## Zea mays Cytochrome b5 (LOC100216924) [B4FKH7]

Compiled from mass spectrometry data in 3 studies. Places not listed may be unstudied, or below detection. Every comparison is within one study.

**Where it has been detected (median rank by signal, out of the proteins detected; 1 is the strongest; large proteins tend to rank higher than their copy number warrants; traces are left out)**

* leaf (Zea mays with Bipolaris maydis)  no. 390 of 680 (1 study)
* leaf  no. 760 of 1600 (2 studies, 720 to 790)

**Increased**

* PEG osmotic stress vs control in tolerant line — leaves of popcorn maize seedlings of the osmotic-tolerant inbred line 1824-2 — 1.8× (n=3)
* PEG osmotic stress vs control in sensitive line — leaves of popcorn maize seedlings of the osmotic-sensitive inbred line 1877-3 — 1.6× (n=3)